GZMA, Granzyme A, Homo sapiens

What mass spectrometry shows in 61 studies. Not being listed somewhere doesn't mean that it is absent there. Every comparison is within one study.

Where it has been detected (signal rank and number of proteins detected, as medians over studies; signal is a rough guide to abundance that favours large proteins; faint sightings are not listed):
CD8+ T cell clones [rank 4 of 2800 (1 study)]
CD8+ CAR-T cells [rank 30 of 6400 (1 study)]
CD4+ CAR-T cells [rank 110 of 5100 (1 study)]
activated CD4+ T cells [rank 140 of 3400 (1 study)]
jejunal enterocytes [rank 480 of 6200 (1 study)]
CD4+CCR6+ T cells [rank 720 of 5000 (1 study)]
T cells [rank 750 of 4200 (4 studies, 87 to 2300)]
CD8+ T cells [rank 690 of 2400 (4 studies, 87 to 760)]
decidua [rank 720 of 1900 (1 study)]
peripheral blood mononuclear cells [rank 1400 of 5900 (5 studies, 1000 to 2900)]
jejunal mucosa [rank 1500 of 6400 (1 study)]
CD3+ T cells [rank 1100 of 3100 (1 study)]
HSB-2 cells [rank 1600 of 3300 (1 study)]
vertebra bone marrow [rank 2000 of 5400 (1 study)]
ileum [rank 1900 of 3500 (1 study)]
low-density neutrophils [rank 1800 of 3100 (1 study)]
pleura [rank 2400 of 5500 (1 study)]
thoracic aorta [rank 2700 of 6800 (1 study)]
intermediate monocytes [rank 2100 of 4100 (1 study)]
pelvis bone marrow [rank 2600 of 5500 (1 study)]
nasal mucosa [rank 2300 of 4000 (1 study)]
skull bone marrow [rank 2600 of 4300 (1 study)]
memory T cells [rank 3000 of 5500 (1 study)]
liver [rank 3100 of 5100 (1 study)]
Burkitt lymphoma tumor [rank 3100 of 4900 (1 study)]
colon [rank 3100 of 4800 (3 studies, 3000 to 3300)]
colon mucosa [rank 3400 of 4900 (1 study)]
melanoma [rank 4300 of 7300 (1 study)]
vertebra [rank 3800 of 5700 (1 study)]
Jurkat cells [rank 4600 of 8300 (2 studies, 3900 to 5300)]
lung [rank 5100 of 9800 (2 studies, 5000 to 5300)]
colorectal tumor [rank 4700 of 8000 (2 studies, 3300 to 6000)]
colon goblet cells [rank 4400 of 6800 (1 study)]
bone marrow plasma cells [rank 4100 of 5900 (1 study)]
lung tumor [rank 4500 of 6800 (2 studies, 4500 to 4600)]
head and neck squamous cell carcinoma tumor [rank 5300 of 9200 (1 study)]
pancreatic tumor [rank 5400 of 8200 (2 studies, 5200 to 5600)]
mobilized peripheral blood CD34+ cells [rank 5500 of 8300 (1 study)]

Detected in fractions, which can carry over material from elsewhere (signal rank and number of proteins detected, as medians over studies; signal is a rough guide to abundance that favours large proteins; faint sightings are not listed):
natural killer cells, extracellular vesicles [rank 200 of 700 (1 study)]
primary NK cells, extracellular vesicles [rank 340 of 1700 (1 study)]
BLaER1 cells, chromatin [rank 850 of 4800 (1 study)]
RS4;11 cells, cell surface [rank 690 of 2600 (1 study)]

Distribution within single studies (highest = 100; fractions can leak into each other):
Kupffer cells 100
RS4;11 cells cell surface 100
697 cells 100, TALL-104 cells 78, MOLT-13 cells 76, CCRF-HSB-2 cells 71, down to MHH-CALL-2 cells 5

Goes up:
tazemetostat vs DMSO, wild-type HIV-1 infection — human CD4+ T cells infected in vitro with wild-type HIV-1 — 2.5× (n=6)
activation for 6 h vs unstimulated — human Jurkat T cells — 1.7× (n=3)
activation for 18 h vs unstimulated — human Jurkat T cells — 8.8× (n=3)
DOT1L inhibitor plus EZH2 inhibitor vs DMSO — human SU-DHL-6 diffuse large B cell lymphoma cells — quantified only in Combination (n=4)

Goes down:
24 h after induction vs uninduced, both DMSO vehicle — chromatin fraction of human BLaER1 cells — 2.1× (n=3)
anti-CD3/CD28 activation with IL-2 (24 h) vs unstimulated — human CD8+ T cells isolated from peripheral blood — 3.5× (n=3)
colon tumour vs non-tumour mucosa — extracellular vesicles isolated from the interstitium of human colon tissue — 3.6× (n=10)
colorectal cancer tumor vs adjacent normal tissue — colon tissue from colorectal cancer patients — 2.3× (n=45)
stimulation (anti-CD3/CD28, IL-12, IL-18, 18 h) vs IL-2 only — IL-2 expanded human MAIT cells isolated from blood and cultured — 1.7× (n=4)

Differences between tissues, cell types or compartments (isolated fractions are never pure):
immune-enriched vs tumor-enriched cellular neighborhood — archival FFPE triple-negative breast cancer tissue, laser-microdissected cellular neighborhoods — 3× higher (n=4)
nucleus vs cytosol, resting cells — Homo sapiens CD4+ T cells — 4.5× higher (n=3)
CD8+ T cells vs B cells — Homo sapiens — quantified only in CD8 T cells (n=4)
monocytes vs CD8+ T cells — Homo sapiens — quantified only in CD8 T cells (n=4)